# Macaca fascicularis EGM_03365 – Ras-related protein Rab-5B

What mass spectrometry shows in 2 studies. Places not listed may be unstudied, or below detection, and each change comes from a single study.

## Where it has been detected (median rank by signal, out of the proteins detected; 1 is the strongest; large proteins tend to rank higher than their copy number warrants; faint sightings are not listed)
* spinal cord | no. 560 of 5200 (1 study)
* cerebral cortex | no. 840 of 5300 (1 study)
* liver | no. 880 of 4300 (1 study)